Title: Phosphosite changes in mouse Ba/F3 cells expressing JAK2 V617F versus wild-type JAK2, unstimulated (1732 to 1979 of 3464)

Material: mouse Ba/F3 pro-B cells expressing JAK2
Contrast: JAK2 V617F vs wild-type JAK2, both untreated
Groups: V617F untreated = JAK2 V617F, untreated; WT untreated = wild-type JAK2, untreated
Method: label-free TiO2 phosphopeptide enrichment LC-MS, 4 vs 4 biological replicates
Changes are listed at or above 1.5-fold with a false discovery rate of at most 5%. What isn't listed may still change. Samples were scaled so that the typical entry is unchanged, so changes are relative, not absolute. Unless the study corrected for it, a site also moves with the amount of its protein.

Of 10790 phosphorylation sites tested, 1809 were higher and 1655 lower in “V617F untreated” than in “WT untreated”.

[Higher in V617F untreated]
Protein SLC31A2 (Slc31a2 S74) [Q9CPU9] [2.6-fold, 4/4 agree]
B-cell CLL/lymphoma 9-like protein (Bcl9l S944) [Q67FY2] [2.5-fold, 4/4 agree]
WD repeat-containing protein 70 (Wdr70 S641) [Q3TWF6] [2.5-fold, 4/4 agree]
Vesicle-associated membrane protein 5 (Vamp5 S52) [Q9Z2P8] [2.5-fold, 3/3 agree]
DNA repair protein complementing XP-C cells homolog (Xpc S876) [P51612] [2.5-fold, 4/4 agree]
Paired amphipathic helix protein Sin3a (Sin3a T284) [Q60520] [2.5-fold, 4/4 agree]
GTP-binding protein 1 (Gtpbp1 S8) [O08582] [2.5-fold, 4/4 agree]
Chromatin-remodeling ATPase INO80 (Ino80 S3) [Q6ZPV2] [2.5-fold, 4/4 agree]
Microtubule cross-linking factor 2 (Mtcl2 S1553) [E1U8D0] [2.5-fold, 4/4 agree]
P2Y purinoceptor 1 (P2ry1 S354) [P49650] [2.5-fold, 4/4 agree]
SWI/SNF-related matrix-associated actin-dependent regulator of chromatin subfamily A containing DEAD/H box 1 (Smarcad1 S79) [Q04692] [2.5-fold, 4/4 agree]
Junction-mediating and -regulatory protein (Jmy S704) [Q9QXM1] [2.5-fold, 4/4 agree]
Drebrin-like protein (Dbnl S277) [Q62418] [2.5-fold, 4/4 agree]
Protein PRRC2C (Prrc2c S1051) [Q3TLH4] [2.5-fold, 4/4 agree]
Pleckstrin homology domain-containing family O member 2 (Plekho2 S245) [Q8K124] [2.5-fold, 4/4 agree]
Splicing factor, arginine/serine-rich 19 (Scaf1 S879) [Q5U4C3] [2.5-fold, 2/2 agree]
E3 ubiquitin-protein ligase HUWE1 (Huwe1 S2595) [Q7TMY8] [2.5-fold, 4/4 agree]
Prelamin-A/C (Lmna T19) [P48678] [2.5-fold, 2/2 agree]
Collagen alpha-1(XV) chain (Col15a1 S746) [O35206] [2.5-fold, 3/3 agree]
Ribosome biogenesis protein BOP1 (Bop1 S84) [P97452] [2.5-fold, 3/3 agree]
Mediator of DNA damage checkpoint protein 1 (Mdc1 T325) [Q5PSV9] [2.5-fold, 2/2 agree]
Rho family-interacting cell polarization regulator 1 (Ripor1 S759) [Q68FE6] [2.5-fold, 4/4 agree]
Ubiquitin carboxyl-terminal hydrolase 24 (Usp24 S2074) [B1AY13] [2.5-fold, 4/4 agree]
Periodic tryptophan protein 1 homolog (Pwp1 S49) [Q99LL5] [2.5-fold, 4/4 agree]
Chromosome transmission fidelity protein 18 homolog (Chtf18 T43) [Q8BIW9] [2.5-fold, 3/3 agree]
Protein PRRC2C (Prrc2c S755) [Q3TLH4] [2.5-fold, 4/4 agree]
AT-rich interactive domain-containing protein 4B (Arid4b S839) [A2CG63] [2.5-fold, 4/4 agree]
Nuclear envelope pore membrane protein POM 121 (Pom121 S370) [Q8K3Z9] [2.5-fold, 4/4 agree]
Probable RNA-binding protein EIF1AD (Eif1ad S136) [Q3THJ3] [2.5-fold, 3/3 agree]
Probable RNA-binding protein EIF1AD (Eif1ad S135) [Q3THJ3] [2.5-fold, 3/3 agree]
Probable RNA-binding protein EIF1AD (Eif1ad S137) [Q3THJ3] [2.5-fold, 3/3 agree]
Adhesion G-protein coupled receptor G1 (Adgrg1 S685) [Q8K209] [2.5-fold, 4/4 agree]
Constitutive coactivator of PPAR-gamma-like protein 1 (FAM120A S442) [Q6A0A9] [2.5-fold, 4/4 agree]
Zinc finger protein 318 (Znf318 S557) [Q99PP2] [2.5-fold, 4/4 agree]
Microtubule-actin cross-linking factor 1, isoforms 1/2/3/4 (Macf1 S5551) [Q9QXZ0] [2.5-fold, 2/2 agree]
Dedicator of cytokinesis protein 2 (Dock2 S1703) [Q8C3J5] [2.5-fold, 3/3 agree]
Supervillin (Svil S1181 and/or S1190) [Q8K4L3] [2.5-fold, 3/3 agree]
E3 ubiquitin-protein ligase RAD18 (Rad18 S99 and/or S103) [Q9QXK2] [2.5-fold, 4/4 agree]
Neuron navigator 1 (Nav1 S21) [Q8CH77] [2.5-fold, 4/4 agree]
Mesoderm induction early response protein 1 (Mier1 S483) [Q5UAK0] [2.5-fold, 4/4 agree]
Histone-lysine N-methyltransferase EZH2 (Ezh2 S380) [Q61188] [2.5-fold, 3/3 agree]
F-box only protein 30 (Fbxo30 S383) [Q8BJL1] [2.5-fold, 4/4 agree]
Lysine--tRNA ligase (Kars1 S588) [Q99MN1] [2.5-fold, 3/3 agree]
Zyxin (Zyx S336) [Q62523] [2.5-fold, 4/4 agree]
Nucleoprotein TPR (Tpr S2102) [F6ZDS4] [2.4-fold, 4/4 agree]
Proline-rich AKT1 substrate 1 (Akt1s1 S212) [Q9D1F4] [2.4-fold, 4/4 agree]
Claspin (Clspn S26) [Q80YR7] [2.4-fold, 4/4 agree]
Protein transport protein Sec31A (Sec31a S801) [Q3UPL0] [2.4-fold, 2/2 agree]
Ubiquitin carboxyl-terminal hydrolase MINDY-1 (Mindy1 S103) [Q76LS9] [2.4-fold, 4/4 agree]
Retinoblastoma-associated protein (Rb1 Y599) [P13405] [2.4-fold, 4/4 agree]
Zinc finger protein 40 (Hivep1 S588) [Q03172] [2.4-fold, 4/4 agree]
Chloride intracellular channel protein 4 (Clic4 S236) [Q9QYB1] [2.4-fold, 4/4 agree]
AT-rich interactive domain-containing protein 4B (Arid4b S296) [A2CG63] [2.4-fold, 2/2 agree]
RAD51-associated protein 1 (Rad51ap1 S132) [Q8C551] [2.4-fold, 4/4 agree]
Mediator of RNA polymerase II transcription subunit 1 (Med1 S770) [Q925J9] [2.4-fold, 4/4 agree]
PHD finger protein 6 (Phf6 S145) [Q9D4J7] [2.4-fold, 4/4 agree]
Paired amphipathic helix protein Sin3a (Sin3a S277) [Q60520] [2.4-fold, 4/4 agree]
Mediator of RNA polymerase II transcription subunit 1 (Med1 S1483) [Q925J9] [2.4-fold, 4/4 agree]
CapZ-interacting protein (Rcsd1 S108) [Q3UZA1] [2.4-fold, 4/4 agree]
Bromodomain adjacent to zinc finger domain protein 2A (Baz2a S1356) [Q91YE5] [2.4-fold, 3/3 agree]
Multifunctional protein CAD (Cad S1859) [B2RQC6] [2.4-fold, 4/4 agree]
E3 ubiquitin-protein ligase PPP1R11 (Ppp1r11 T114) [Q8K1L5] [2.4-fold, 4/4 agree]
AF4/FMR2 family member 4 (Aff4 S485) [Q9ESC8] [2.4-fold, 4/4 agree]
Zinc finger protein Gfi-1b (Gfi1b S93) [O70237] [2.4-fold, 4/4 agree]
Zinc finger protein Gfi-1b (Gfi1b S98) [O70237] [2.4-fold, 4/4 agree]
SERPINE1 mRNA-binding protein 1 (Serbp1 S252) [Q9CY58] [2.4-fold, 4/4 agree]
CTP synthase 1 (Ctps1 S578) [P70698] [2.4-fold, 4/4 agree]
Myb-binding protein 1A (Mybbp1a S1198) [Q7TPV4] [2.4-fold, 4/4 agree]
Nucleolar protein 56 (Nop56 T546) [Q9D6Z1] [2.4-fold, 4/4 agree]
Prothymosin alpha (Ptma S9) [P26350] [2.4-fold, 4/4 agree]
Rho family-interacting cell polarization regulator 1 (Ripor1 S755) [Q68FE6] [2.4-fold, 4/4 agree]
Nascent polypeptide-associated complex subunit alpha, muscle-specific form (Naca T2131) [P70670] [2.4-fold, 4/4 agree]
Ubiquitin carboxyl-terminal hydrolase 47 (Usp47 S934) [Q8BY87] [2.4-fold, 3/3 agree]
Serine/threonine-protein kinase N2 (Pkn2 S582) [Q8BWW9] [2.4-fold, 4/4 agree]
AN1-type zinc finger protein 2B (Zfand2b S163) [Q91X58] [2.4-fold, 3/3 agree]
Testis-expressed protein 2 (Tex2 S265) [Q6ZPJ0] [2.4-fold, 4/4 agree]
Interferon-inducible double-stranded RNA-dependent protein kinase activator A (Prkra S22) [Q9WTX2] [2.4-fold, 3/3 agree]
Son of sevenless homolog 1 (Sos1 S1120) [Q62245] [2.4-fold, 4/4 agree]
Glycogen [starch] synthase, muscle (Gys1 S721) [Q9Z1E4] [2.4-fold, 2/2 agree]
Splicing factor 3B subunit 1 (Sf3b1 T244) [Q99NB9] [2.4-fold, 4/4 agree]
DNA repair protein complementing XP-C cells homolog (Xpc S875) [P51612] [2.4-fold, 4/4 agree]
Cell division cycle-associated protein 2 (Cdca2 S306) [Q14B71] [2.3-fold, 3/3 agree]
Ran-binding protein 9 (Ranbp9 S410) [P69566] [2.3-fold, 2/2 agree]
Centromere protein U (Cenpu S111) [Q8C4M7] [2.3-fold, 4/4 agree]
Ribosomal protein S6 kinase beta-1 (Rps6kb1 S441) [Q8BSK8] [2.3-fold, 4/4 agree]
Heterogeneous nuclear ribonucleoproteins A2/B1 (Hnrnpa2b1 S259) [O88569] [2.3-fold, 4/4 agree]
A-kinase anchor protein 13 (Akap13 S868) [E9Q394] [2.3-fold, 4/4 agree]
Protein FAM193A (Fam193a S688) [Q8CGI1] [2.3-fold, 4/4 agree]
Proliferation marker protein Ki-67 (Mki67 S1955) [E9PVX6] [2.3-fold, 2/2 agree]
Protein CBFA2T3 (Cbfa2t3 S432) [O54972] [2.3-fold, 4/4 agree]
Rho GTPase-activating protein 45 (Arhgap45 S577) [Q3TBD2] [2.3-fold, 4/4 agree]
Guanine nucleotide exchange factor subunit RIC1 (Ric1 S1016) [Q69ZJ7] [2.3-fold, 4/4 agree]
Serine/threonine-protein kinase RIO2 (Riok2 S433) [Q9CQS5] [2.3-fold, 4/4 agree]
E3 SUMO-protein ligase PIAS1 (Pias1 S485) [O88907] [2.3-fold, 4/4 agree]
Nuclear autoantigenic sperm protein (Nasp S617) [Q99MD9] [2.3-fold, 2/2 agree]
Nuclear factor NF-kappa-B p105 subunit (Nfkb1 S926) [P25799] [2.3-fold, 4/4 agree]
Mediator of RNA polymerase II transcription subunit 12 (Med12 S553) [A2AGH6] [2.3-fold, 2/2 agree]
Carboxypeptidase D (Cpd T1365 and/or T1367) [O89001] [2.3-fold, 4/4 agree]
Claspin (Clspn S42 and/or S46) [Q80YR7] [2.3-fold, 4/4 agree]
Proliferation marker protein Ki-67 (Mki67 S1189) [E9PVX6] [2.3-fold, 2/2 agree]
Actin-binding protein WASF2 (Wasf2 S296) [Q8BH43] [2.3-fold, 3/3 agree]
Coiled-coil domain-containing protein 6 (Ccdc6 S237) [D3YZP9] [2.3-fold, 4/4 agree]
Alpha-adducin (Add1 S355) [Q9QYC0] [2.3-fold, 4/4 agree]
DNA repair protein RAD50 (Rad50 S237) [P70388] [2.3-fold, 4/4 agree]
Protein yippee-like 5 (Ypel5 S118) [P62700] [2.3-fold, 4/4 agree]
Protein IWS1 homolog (Iws1 S209) [Q8C1D8] [2.3-fold, 4/4 agree]
Mediator of DNA damage checkpoint protein 1 (Mdc1 S1433) [Q5PSV9] [2.3-fold, 4/4 agree]
Condensin complex subunit 2 (Ncaph S191) [Q8C156] [2.3-fold, 4/4 agree]
Cytochrome b-c1 complex subunit 6, mitochondrial (Uqcrh S59) [P99028] [2.3-fold, 3/3 agree]
Mitogen-activated protein kinase kinase kinase 3 (Map3k3 S337 and/or S340) [Q61084] [2.3-fold, 4/4 agree]
Coiled-coil domain-containing protein 6 (Ccdc6 S233) [D3YZP9] [2.3-fold, 4/4 agree]
Protein PRRC2B (Prrc2b S555) [Q7TPM1] [2.3-fold, 4/4 agree]
Cysteine and glycine-rich protein 1 (Csrp1 S192) [P97315] [2.3-fold, 3/3 agree]
Nuclear pore complex protein Nup98-Nup96 (Nup98 S1035) [Q6PFD9] [2.3-fold, 3/3 agree]
Ceramide synthase 4 (Cers4 S349 and/or S350) [Q9D6J1] [2.3-fold, 4/4 agree]
KICSTOR complex protein SZT2 (Szt2 S1650) [A2A9C3] [2.3-fold, 3/3 agree]
Arf-GAP with SH3 domain, ANK repeat and PH domain-containing protein 1 (Asap1 S1045) [Q9QWY8] [2.3-fold, 4/4 agree]
Ubiquilin-2 (Ubqln2 S25) [Q9QZM0] [2.3-fold, 4/4 agree]
CapZ-interacting protein (Rcsd1 S105) [Q3UZA1] [2.3-fold, 4/4 agree]
Centrosomal protein POC5 (Poc5 S81) [Q9DBS8] [2.3-fold, 4/4 agree]

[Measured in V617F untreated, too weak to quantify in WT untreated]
Dual specificity protein phosphatase 6 (Dusp6 S351) [Q9DBB1] [4/4 replicates]
DNA fragmentation factor subunit alpha (Dffa S8) [O54786] [4/4 replicates]
Fructose-bisphosphate aldolase A (Aldoa T9) [P05064] [4/4 replicates]
Serum response factor (Srf S217) [Q9JM73] [4/4 replicates]
Zinc finger protein 106 (Znf106 S881) [O88466] [4/4 replicates]
Sorting nexin-16 (Snx16 S51) [Q8C080] [4/4 replicates]
Borealin (Cdca8 S175) [Q8BHX3] [4/4 replicates]
Claspin (Clspn S785) [Q80YR7] [4/4 replicates]

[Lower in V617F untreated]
Zinc finger protein 655 (Znf655 S28) [Q9CZP3] [2.5-fold, 4/4 agree]
Pre-mRNA-splicing factor 38B (Prpf38b S489) [Q80SY5] [2.5-fold, 2/2 agree]
WD repeat-containing protein 37 (Wdr37 S30) [Q8CBE3] [2.5-fold, 2/2 agree]
3'-5' exoribonuclease 1 (Eri1 T18) [Q7TMF2] [2.5-fold, 2/2 agree]
Inactive phospholipase C-like protein 2 (Plcl2 S18) [Q8K394] [2.5-fold, 4/4 agree]
Pleckstrin homology domain-containing family G member 3 (Plekhg3 S1291) [Q4VAC9] [2.5-fold, 4/4 agree]
Cytoplasmic phosphatidylinositol transfer protein 1 (Pitpnc1 S299) [Q8K4R4] [2.5-fold, 3/3 agree]
T-complex protein 1 subunit theta (Cct8 S537) [P42932] [2.5-fold, 4/4 agree]
A-kinase anchor protein 8-like (Akap8l S284) [Q9R0L7] [2.5-fold, 4/4 agree]
Signal-induced proliferation-associated 1-like protein 1 (Sipa1l1 S211) [Q8C0T5] [2.5-fold, 4/4 agree]
Protein Atg16l2 (Atg16l2 S282) [Q6KAU8] [2.5-fold, 4/4 agree]
MICAL-like protein 1 (Micall1 S651) [Q8BGT6] [2.5-fold, 2/2 agree]
P2Y purinoceptor 14 (P2ry14 T337) [Q9ESG6] [2.5-fold, 4/4 agree]
Liprin-beta-1 (Ppfibp1 S435) [Q8C8U0] [2.5-fold, 4/4 agree]
Microtubule-associated protein 4 (Map4 S1046) [P27546] [2.5-fold, 4/4 agree]
AT-rich interactive domain-containing protein 1A (Arid1a S384) [A2BH40] [2.5-fold, 4/4 agree]
Splicing factor, arginine/serine-rich 19 (Scaf1 S518) [Q5U4C3] [2.5-fold, 2/2 agree]
Matrin-3 (Matr3 S188) [Q8K310] [2.5-fold, 3/3 agree]
Monocarboxylate transporter 1 (Slc16a1 S461) [P53986] [2.5-fold, 4/4 agree]
Receptor expression-enhancing protein 4 (Reep4 S152) [Q8K072] [2.5-fold, 4/4 agree]
Serine/arginine repetitive matrix protein 2 (Srrm2 S1538) [Q8BTI8] [2.5-fold, 4/4 agree]
Protein NDRG1 (Ndrg1 T366) [Q62433] [2.5-fold, 2/2 agree]
Treacle protein (Tcof1 S1263) [O08784] [2.5-fold, 4/4 agree]
E3 ubiquitin-protein ligase HECTD1 (Hectd1 S1576) [Q69ZR2] [2.5-fold, 4/4 agree]
Tight junction protein 2 (Tjp2 S140) [Q9Z0U1] [2.5-fold, 3/3 agree]
Nucleolar and coiled-body phosphoprotein 1 (Nolc1 S646) [E9Q5C9] [2.5-fold, 4/4 agree]
Hepatoma-derived growth factor-related protein 2 (Hdgfl2 S392) [Q3UMU9] [2.5-fold, 4/4 agree]
DENN domain-containing protein 1B (Dennd1b S571) [Q3U1T9] [2.5-fold, 3/3 agree]
Oxysterol-binding protein (Osbpl3 S271) [Q9DBS9] [2.4-fold, 3/3 agree]
B-cell lymphoma/leukemia 10 (Bcl10 S138) [Q9Z0H7] [2.4-fold, 4/4 agree]
ATP-binding cassette sub-family F member 3 (Abcf3 S115) [Q8K268] [2.4-fold, 3/3 agree]
Rho GTPase activating protein 4 (Arhgap4 S751) [Q3TE27] [2.4-fold, 4/4 agree]
Pre-mRNA-splicing factor 38B (Prpf38b S487) [Q80SY5] [2.4-fold, 2/2 agree]
Citron Rho-interacting kinase (Cit S698) [P49025] [2.4-fold, 4/4 agree]
Regulation of nuclear pre-mRNA domain-containing protein 2 (Rprd2 S738) [Q6NXI6] [2.4-fold, 4/4 agree]
Rho guanine nucleotide exchange factor 2 (Arhgef2 S940) [Q60875] [2.4-fold, 4/4 agree]
Ferritin light chain 1 (Ftl1 S86) [P29391] [2.4-fold, 3/3 agree]
Signal-induced proliferation-associated 1-like protein 3 (Sipa1l3 S94) [G3X9J0] [2.4-fold, 4/4 agree]
Vesicle-fusing ATPase (Nsf S472) [P46460] [2.4-fold, 3/3 agree]
RAS protein activator like-3 (Rasal3 S845) [Q8C2K5] [2.4-fold, 4/4 agree]
PDZ and LIM domain protein 5 (Pdlim5 T110) [Q8CI51] [2.4-fold, 2/2 agree]
Transcriptional regulator ATRX (Atrx S691) [Q61687] [2.4-fold, 4/4 agree]
Nucleolar MIF4G domain-containing protein 1 (Nom1 S315) [Q3UFM5] [2.4-fold, 2/2 agree]
Serine/threonine-protein kinase WNK1 (Wnk1 S2367) [P83741] [2.4-fold, 4/4 agree]
Death-inducer obliterator 1 (Dido1 S1199) [Q8C9B9] [2.4-fold, 2/2 agree]
Extended synaptotagmin-2 (Esyt2 S650) [Q3TZZ7] [2.4-fold, 4/4 agree]
Atrophin-1 (Atn1 S34) [O35126] [2.4-fold, 4/4 agree]
Chromodomain helicase DNA binding protein 3 (Chd3 T1593) [B1AR17] [2.4-fold, 4/4 agree]
Oxysterol-binding protein-related protein 8 (Osbpl8 S65) [B9EJ86] [2.4-fold, 4/4 agree]
Rsf1 S1262 [E9Q4Y2] [2.4-fold, 4/4 agree]
Dynamin-binding protein (Dnmbp T616) [Q6TXD4] [2.4-fold, 4/4 agree]
RNA-binding protein 3 (Rbm3 S143) [O89086] [2.4-fold, 2/2 agree]
Serrate RNA effector molecule homolog (Srrt S4) [Q99MR6] [2.4-fold, 4/4 agree]
Cyclin-dependent kinase 12 (Cdk12 S317) [Q14AX6] [2.4-fold, 2/2 agree]
Nuclear factor of activated T-cells, cytoplasmic 3 (Nfatc3 S265 and/or S269) [P97305] [2.4-fold, 4/4 agree]
Serine/arginine-rich splicing factor 9 (Srsf9 S212) [Q9D0B0] [2.4-fold, 4/4 agree]
Zinc finger protein 609 (Znf609 S358) [Q8BZ47] [2.4-fold, 3/3 agree]
Transcription initiation factor TFIID subunit 9 (Taf9 T159) [Q8VI33] [2.4-fold, 4/4 agree]
LIM domain-containing protein 1 (Limd1 S659) [Q9QXD8] [2.4-fold, 4/4 agree]
tRNA methyltransferase 10 homolog A (Trmt10a S313) [Q8C1Z8] [2.4-fold, 4/4 agree]
mRNA (2'-O-methyladenosine-N(6)-)-methyltransferase (Pcif1 S8) [P59114] [2.4-fold, 4/4 agree]
Zinc finger protein 148 (Znf148 S665) [Q61624] [2.4-fold, 4/4 agree]
Ceramide transfer protein (Cert1 S126) [Q9EQG9] [2.4-fold, 4/4 agree]
Protein FAM117A (Fam117a S207) [Q7TNF9] [2.4-fold, 4/4 agree]
Polyadenylate-binding protein 2 (Pabpn1 S146) [Q8CCS6] [2.4-fold, 3/3 agree]
Dynamin-1-like protein (Dnm1l S616) [Q8K1M6] [2.4-fold, 4/4 agree]
NF-kappa-B-repressing factor (Nkrf S426) [Q8BY02] [2.4-fold, 2/2 agree]
Microtubule-associated protein 1S (Map1s S786) [Q8C052] [2.4-fold, 3/3 agree]
Protein scribble homolog (Scrib S1518) [Q80U72] [2.4-fold, 4/4 agree]
Protein IWS1 homolog (Iws1 S458) [Q8C1D8] [2.4-fold, 3/3 agree]
Kinase suppressor of Ras 1 (Ksr1 S297) [Q61097] [2.4-fold, 4/4 agree]
BRD4-interacting chromatin-remodeling complex-associated protein (Bicra S757) [F8VPZ9] [2.4-fold, 4/4 agree]
Kinesin-like protein KIF1C (Kif1c S674 and/or S676) [O35071] [2.4-fold, 4/4 agree]
Bromodomain and PHD finger containing, 1 (Brpf1 S75) [B2RRD7] [2.4-fold, 4/4 agree]
SH3 domain-binding protein 5-like (Sh3bp5l S342) [Q99LH9] [2.4-fold, 4/4 agree]
Nuclear factor of activated T-cells, cytoplasmic 2 (Nfatc2 S270) [Q60591] [2.4-fold, 4/4 agree]
Paired amphipathic helix protein Sin3a (Sin3a T266) [Q60520] [2.4-fold, 4/4 agree]
HECT-type E3 ubiquitin transferase (Herc1 S1491) [E9PZP8] [2.4-fold, 4/4 agree]
Zinc finger CCCH domain-containing protein 13 (Zc3h13 S207) [E9Q784] [2.4-fold, 4/4 agree]
Alpha-endosulfine (Ensa S67) [P60840] [2.4-fold, 4/4 agree]
Transient receptor potential cation channel subfamily V member 2 (Trpv2 S47) [Q9WTR1] [2.4-fold, 4/4 agree]
Poly(A) polymerase alpha (Papola S509) [Q61183] [2.4-fold, 4/4 agree]
Host cell factor 1 (Hcfc1 S6) [Q61191] [2.3-fold, 3/3 agree]
Stromal interaction molecule 1 (Stim1 S512) [P70302] [2.3-fold, 4/4 agree]
DENN domain-containing protein 4C (Dennd4c S1637) [A6H8H2] [2.3-fold, 3/3 agree]
Forkhead box protein K1 (Foxk1 S87) [P42128] [2.3-fold, 4/4 agree]
Protein LYRIC (Mtdh S565) [Q80WJ7] [2.3-fold, 2/2 agree]
U1 small nuclear ribonucleoprotein 70 kDa (Snrnp70 T84) [Q62376] [2.3-fold, 4/4 agree]
GATOR1 complex protein DEPDC5 (Depdc5 S579 and/or S582) [P61460] [2.3-fold, 4/4 agree]
Kinase suppressor of Ras 1 (Ksr1 S300) [Q61097] [2.3-fold, 4/4 agree]
YEATS domain-containing protein 2 (Yeats2 S118) [Q3TUF7] [2.3-fold, 4/4 agree]
RNA-binding region-containing protein 3 (Rnpc3 S108) [Q3UZ01] [2.3-fold, 2/2 agree]
Transmembrane protein 154 (Tmem154 S113) [Q8C4Q9] [2.3-fold, 4/4 agree]
Mitogen-activated protein kinase kinase kinase 4 (Map3k4 T112) [O08648] [2.3-fold, 2/2 agree]
AF4/FMR2 family member 1 (Aff1 S132) [O88573] [2.3-fold, 4/4 agree]
Myosin light chain kinase, smooth muscle (Mylk S377) [Q6PDN3] [2.3-fold, 3/3 agree]
PR domain zinc finger protein 2 (Prdm2 S743) [A2A7B5] [2.3-fold, 4/4 agree]
Jupiter microtubule associated homolog 1 (Jpt1 S79) [P97825] [2.3-fold, 4/4 agree]
GEM-interacting protein (Gmip S440) [Q6PGG2] [2.3-fold, 4/4 agree]
Hepatoma-derived growth factor-related protein 2 (Hdgfl2 S233) [Q3UMU9] [2.3-fold, 4/4 agree]
Fos-related antigen 2 (Fosl2 S120) [P47930] [2.3-fold, 3/3 agree]
Msx2-interacting protein (Spen S1773) [Q62504] [2.3-fold, 3/3 agree]
Splicing factor, suppressor of white-apricot homolog (Sfswap S867) [Q3USH5] [2.3-fold, 3/3 agree]
U2 snRNP-associated SURP motif-containing protein (U2surp S974) [Q6NV83] [2.3-fold, 2/2 agree]
GEM-interacting protein (Gmip S436) [Q6PGG2] [2.3-fold, 4/4 agree]
ELKS/Rab6-interacting/CAST family member 1 (Erc1 S17) [Q99MI1] [2.3-fold, 4/4 agree]
Transmembrane protein 245 (Tmem245 S12) [B1AZA5] [2.3-fold, 3/3 agree]
E3 ubiquitin-protein ligase RBBP6 (Rbbp6 S1705) [P97868] [2.3-fold, 4/4 agree]
Mediator of RNA polymerase II transcription subunit 1 (Med1 S1194) [Q925J9] [2.3-fold, 4/4 agree]
ARF GTPase-activating protein GIT2 (Git2 S359) [Q9JLQ2] [2.3-fold, 4/4 agree]
PH and SEC7 domain-containing protein 1 (Psd S720) [Q5DTT2] [2.3-fold, 4/4 agree]
Cyclin-dependent kinase 12 (Cdk12 S302) [Q14AX6] [2.3-fold, 4/4 agree]
E3 ubiquitin-protein ligase MYCBP2 (Mycbp2 S2905) [Q7TPH6] [2.3-fold, 4/4 agree]
Spermatogenesis-defective protein 39 homolog (Vipas39 S119) [Q8BGQ1] [2.3-fold, 4/4 agree]
Peptidyl-prolyl cis-trans isomerase A (Ppia S51) [P17742] [2.3-fold, 3/3 agree]
Na(+)/H(+) exchange regulatory cofactor NHE-RF1 (Nherf1 S2) [P70441] [2.3-fold, 4/4 agree]
Cytochrome b-245 chaperone 1 (Cybc1 S168) [Q3TYS2] [2.3-fold, 4/4 agree]
E3 ubiquitin-protein ligase RBBP6 (Rbbp6 S862) [P97868] [2.3-fold, 4/4 agree]
Bromodomain-containing protein 4 (Brd4 S1153) [Q9ESU6] [2.3-fold, 3/3 agree]
E3 ubiquitin-protein ligase CBL-B (Cblb S476) [Q3TTA7] [2.3-fold, 4/4 agree]